**Vibrio cholerae VC_0249 – RfbL protein**

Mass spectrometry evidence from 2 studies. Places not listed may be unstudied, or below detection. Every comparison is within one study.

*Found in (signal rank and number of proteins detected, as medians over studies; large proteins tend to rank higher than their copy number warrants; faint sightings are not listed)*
• cultured cells; rank 480 of 2200 (1 study)

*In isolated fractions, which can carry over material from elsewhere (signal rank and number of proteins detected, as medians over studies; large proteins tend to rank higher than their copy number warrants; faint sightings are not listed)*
• cultured cells, membranes; rank 490 of 1700 (1 study)

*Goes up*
• Vibrio cholerae cells; luxO and hapR double knockout vs luxO knockout: 1.3x (n=4)